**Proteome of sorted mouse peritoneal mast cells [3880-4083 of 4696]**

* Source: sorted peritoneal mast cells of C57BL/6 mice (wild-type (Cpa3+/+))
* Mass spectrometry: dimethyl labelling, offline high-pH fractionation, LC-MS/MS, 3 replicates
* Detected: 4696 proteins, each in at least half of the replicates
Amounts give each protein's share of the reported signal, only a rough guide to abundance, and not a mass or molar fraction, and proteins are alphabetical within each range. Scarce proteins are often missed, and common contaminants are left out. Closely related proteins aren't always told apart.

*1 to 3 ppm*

| Gene | Protein |
| --- | --- |
| Abhd17b | Alpha/beta hydrolase domain-containing protein 17B |
| Acbd5 | Acyl-CoA-binding domain-containing protein 5 |
| Adgre4 | Adhesion G protein-coupled receptor E4 |
| Ago1/Ago3/Ago4 | Protein argonaute-1 |
| Aida | Axin interactor, dorsalization-associated protein |
| Akt2 | RAC-beta serine/threonine-protein kinase |
| Anapc5 | Anaphase-promoting complex subunit 5 |
| Ap3s2 | AP-3 complex subunit sigma-2 |
| Appl2 | DCC-interacting protein 13-beta |
| Atf7ip | Activating transcription factor 7-interacting protein 1 |
| B4galnt1 | Beta-1,4 N-acetylgalactosaminyltransferase 1 |
| Bcl7b/Bcl7a | B-cell CLL/lymphoma 7 protein family member B |
| Blnk | B-cell linker protein |
| Brd9 | Bromodomain-containing protein 9 |
| Brix1 | Ribosome biogenesis protein BRX1 homolog |
| Casp9 | Caspase-9 |
| Ccdc124 | Coiled-coil domain-containing protein 124 |
| Ccdc134 | Coiled-coil domain-containing protein 134 |
| Ccdc69 | Coiled-coil domain-containing protein 69 |
| Chmp6 | Charged multivesicular body protein 6 |
| Cisd3 | CDGSH iron-sulfur domain-containing protein 3, mitochondrial |
| Cntrob | Centrobin |
| Crtc2 | CREB-regulated transcription coactivator 2 |
| Csnk2a2 | Casein kinase II subunit alpha' |
| Cwc25 | Pre-mRNA-splicing factor CWC25 homolog |
| Dck | Deoxycytidine kinase |
| Ddrgk1 | DDRGK domain-containing protein 1 |
| Ddx24 | ATP-dependent RNA helicase DDX24 |
| Denr | Density-regulated protein |
| Dera | Deoxyribose-phosphate aldolase |
| Derpc | Decreased expression in renal and prostate cancer protein |
| Dhodh | Dihydroorotate dehydrogenase (quinone), mitochondrial |
| Dhrs7b | Dehydrogenase/reductase SDR family member 7B |
| Dnph1 | 5-hydroxymethyl-dUMP N-hydrolase |
| Dock7 | Dedicator of cytokinesis protein 7 |
| Dop1b | Protein DOP1B |
| Dph5 | Diphthine methyl ester synthase |
| Ebf1 | Transcription factor COE1 |
| Ednrb | Endothelin receptor type B |
| Eif2b2 | Translation initiation factor eIF2B subunit beta |
| Elf2 | ETS-related transcription factor Elf-2 |
| Ell | RNA polymerase II elongation factor ELL |
| Ep400 | E1A-binding protein p400 |
| Epn2 | Epsin-2 |
| Fam20b | Glycosaminoglycan xylosylkinase |
| Fam98a | Protein FAM98A |
| Fas | Tumor necrosis factor receptor superfamily member 6 |
| Fbxo38 | F-box only protein 38 |
| Filip1l | Filamin A-interacting protein 1-like |
| Flnc | Filamin-C |
| Fnbp4 | Formin-binding protein 4 |
| Fry | Protein furry homolog |
| Fto | Alpha-ketoglutarate-dependent dioxygenase FTO |
| Fxr2 | RNA-binding protein FXR2 |
| Gabpb2 | GA-binding protein subunit beta-2 |
| Gatb | Glutamyl-tRNA(Gln) amidotransferase subunit B, mitochondrial |
| Gcdh | Glutaryl-CoA dehydrogenase, mitochondrial |
| Gfm2 | Ribosome-releasing factor 2, mitochondrial |
| Gimap6 | GTPase IMAP family member 6 |
| Glrx5 | Glutaredoxin-related protein 5, mitochondrial |
| Gnl2 | Nucleolar GTP-binding protein 2 |
| Gprc5b | G-protein coupled receptor family C group 5 member B |
| Gtf2a1 | Transcription initiation factor IIA subunit 1 |
| Gtf2e2 | General transcription factor IIE subunit 2 |
| Gtf3c4 | General transcription factor 3C polypeptide 4 |
| Haao | 3-hydroxyanthranilate 3,4-dioxygenase |
| Hat1 | Histone acetyltransferase type B catalytic subunit |
| Hdhd2 | Haloacid dehalogenase-like hydrolase domain-containing protein 2 |
| Helz2 | 3'-5' exoribonuclease HELZ2 |
| Hycc1 | Hyccin |
| Impact | Protein IMPACT |
| Inpp4a | Inositol polyphosphate-4-phosphatase type I A |
| Inpp5f | Phosphatidylinositide phosphatase SAC2 |
| Ints3 | Integrator complex subunit 3 |
| Irf2/Irf1 | Interferon regulatory factor 2 |
| Irf2bp1 | Interferon regulatory factor 2-binding protein 1 |
| Itga9 | Integrin alpha-9 |
| Itih4 | Inter alpha-trypsin inhibitor, heavy chain 4 |
| Jagn1 | Protein jagunal homolog 1 |
| Keap1 | Kelch-like ECH-associated protein 1 |
| Kng1 | Kininogen-1 |
| Kpna6 | Importin subunit alpha-7 |
| Kras | GTPase KRas |
| Larp4b | La-related protein 4B |
| Leng8 | Leukocyte receptor cluster member 8 homolog |
| Lhpp | Phospholysine phosphohistidine inorganic pyrophosphate phosphatase |
| Lig1 | DNA ligase 1 |
| Lpgat1 | Acyl-CoA:lysophosphatidylglycerol acyltransferase 1 |
| Lrrc40 | Leucine-rich repeat-containing protein 40 |
| Ltc4s | Leukotriene C4 synthase |
| Ly86 | Lymphocyte antigen 86 |
| Map2k2 | Dual specificity mitogen-activated protein kinase kinase 2 |
| Map4k2 | Mitogen-activated protein kinase kinase kinase kinase 2 |
| Mapk9 | Mitogen-activated protein kinase 9 |
| Mbd3 | Methyl-CpG-binding domain protein 3 |
| Mccc1 | Methylcrotonoyl-CoA carboxylase subunit alpha, mitochondrial |
| Med17 | Mediator of RNA polymerase II transcription subunit 17 |
| Med29 | Mediator of RNA polymerase II transcription subunit 29 |
| Mettl14 | N(6)-adenosine-methyltransferase non-catalytic subunit METTL14 |
| Mif4gd | MIF4G domain-containing protein |
| Mkrn2 | E3 ubiquitin-protein ligase makorin-2 |
| Mllt6 | Myeloid/lymphoid or mixed-lineage leukemia; translocated to, 6 |
| Mmtag2 | Multiple myeloma tumor-associated protein 2 homolog |
| Mphosph10 | U3 small nucleolar ribonucleoprotein protein MPP10 |
| Mphosph8 | M-phase phosphoprotein 8 |
| Mrpl16 | Large ribosomal subunit protein uL16m |
| Mrpl22 | Large ribosomal subunit protein uL22m |
| Mrps6 | Small ribosomal subunit protein bS6m |
| Msh6 | DNA mismatch repair protein Msh6 |
| Msl1 | Male-specific lethal 1 homolog |
| Mta3 | Metastasis-associated protein MTA3 |
| Myd88 | Myeloid differentiation primary response protein MyD88 |
| Naa12 | N-terminal amino-acid N(alpha)-acetyltransferase NatA |
| Ndufa11 | NADH dehydrogenase [ubiquinone] 1 alpha subcomplex subunit 11 |
| Neil1 | Endonuclease 8-like 1 |
| Nkap/Nkapl | NF-kappa-B-activating protein |
| Osbpl9 | Oxysterol-binding protein-related protein 9 |
| Pafah1b2 | Platelet-activating factor acetylhydrolase IB subunit alpha2 |
| Parp14 | Protein mono-ADP-ribosyltransferase PARP14 |
| Pbxip1 | Pre-B-cell leukemia transcription factor-interacting protein 1 |
| Phkg2 | Phosphorylase b kinase gamma catalytic chain, liver/testis isoform |
| Pikfyve | 1-phosphatidylinositol 3-phosphate 5-kinase |
| Pip5k1c | Phosphatidylinositol 4-phosphate 5-kinase type-1 gamma |
| Plaur | Urokinase plasminogen activator surface receptor |
| Plekhf2 | Pleckstrin homology domain-containing family F member 2 |
| Plekhg3 | Pleckstrin homology domain-containing family G member 3 |
| Poglut3 | Protein O-glucosyltransferase 3 |
| Polr1c | DNA-directed RNA polymerases I and III subunit RPAC1 |
| Ppp1r2 | Protein phosphatase inhibitor 2 |
| Prpf38b | Pre-mRNA-splicing factor 38B |
| Psmg3 | Proteasome assembly chaperone 3 |
| Pwp1 | Periodic tryptophan protein 1 homolog |
| Q9D7E4 | UPF0449 protein C19orf25 homolog |
| Rapgef6 | Rap guanine nucleotide exchange factor (GEF) 6 |
| Rbm19 | Probable RNA-binding protein 19 |
| Rbm34 | RNA-binding protein 34 |
| Rbpms | RNA-binding protein with multiple splicing |
| Rfx5 | DNA-binding protein Rfx5 |
| Riox2 | Ribosomal oxygenase 2 |
| Rnf31 | E3 ubiquitin-protein ligase RNF31 |
| Rps6ka5 | Ribosomal protein S6 kinase alpha-5 |
| Rsl24d1 | Probable ribosome biogenesis protein RLP24 |
| Rtp2 | Receptor-transporting protein 2 |
| Saal1 | Protein SAAL1 |
| Setd2 | Histone-lysine N-methyltransferase SETD2 |
| Setd3 | Actin-histidine N-methyltransferase |
| Sh3glb2 | Endophilin-B2 |
| Shpk | Sedoheptulokinase |
| Sil1 | Nucleotide exchange factor SIL1 |
| Skic2 | Superkiller complex protein 2 |
| Smpdl3b | Acid sphingomyelinase-like phosphodiesterase 3b |
| Sorcs2 | VPS10 domain-containing receptor SorCS2 |
| Spryd7 | SPRY domain-containing protein 7 |
| Sra1 | Steroid receptor RNA activator 1 |
| Srpk2 | SRSF protein kinase 2 |
| Steep1 | STING ER exit protein |
| Stim2 | Stromal interaction molecule 2 |
| Stk3 | Serine/threonine-protein kinase 3 |
| Stn1 | CST complex subunit STN1 |
| Stx11 | Syntaxin-11 |
| Stx6 | Syntaxin-6 |
| Sumf2 | Inactive C-alpha-formylglycine-generating enzyme 2 |
| Taf10 | Transcription initiation factor TFIID subunit 10 |
| Taf4 | TATA-box binding protein associated factor 4 |
| Taf8 | Transcription initiation factor TFIID subunit 8 |
| Taf9b | Transcription initiation factor TFIID subunit 9B |
| Tamm41 | Phosphatidate cytidylyltransferase, mitochondrial |
| Tars2 | Threonine--tRNA ligase, mitochondrial |
| Tatdn1 | Deoxyribonuclease TATDN1 |
| Tbc1d10b | TBC1 domain family member 10B |
| Tbc1d8b | TBC1 domain family member 8B |
| Tbl3 | Transducin beta-like protein 3 |
| Tgfbi | Transforming growth factor-beta-induced protein ig-h3 |
| Tgs1 | Trimethylguanosine synthase |
| Thoc5 | THO complex subunit 5 homolog |
| Timm29 | Mitochondrial import inner membrane translocase subunit Tim29 |
| Top2a | DNA topoisomerase 2-alpha |
| Tox4/Tox3 | TOX high mobility group box family member 4 |
| Trim24 | Transcription intermediary factor 1-alpha |
| Tssc4 | U5 small nuclear ribonucleoprotein TSSC4 |
| Ttc33 | Tetratricopeptide repeat protein 33 |
| Txlng | Gamma-taxilin |
| Uba3 | NEDD8-activating enzyme E1 catalytic subunit |
| Ubl3 | Ubiquitin-like protein 3 |
| Ubl7 | Ubiquitin-like protein 7 |
| Ubqln4 | Ubiquilin-4 |
| Ubr1 | E3 ubiquitin-protein ligase UBR1 |
| Upf2 | Regulator of nonsense transcripts 2 |
| Usp19 | Ubiquitin carboxyl-terminal hydrolase 19 |
| Utp11 | Probable U3 small nucleolar RNA-associated protein 11 |
| Virma | Protein virilizer homolog |
| Vps37a | Vacuolar protein sorting-associated protein 37A |
| Wapl | Wings apart-like protein homolog |
| Wars2 | Tryptophan--tRNA ligase, mitochondrial |
| Wdfy3 | WD repeat and FYVE domain-containing protein 3 |
| Wdr46 | WD repeat-containing protein 46 |
| Wdr48 | WD repeat-containing protein 48 |
| Wdr7 | WD repeat-containing protein 7 |
| Xpnpep3 | Xaa-Pro aminopeptidase 3 |
| Zcchc8 | Zinc finger CCHC domain-containing protein 8 |
| Zmiz1 | Zinc finger MIZ domain-containing protein 1 |
| Zmynd11 | Zinc finger MYND domain-containing protein 11 |
| Znf148 | Zinc finger protein 148 |
| Znf318 | Zinc finger protein 318 |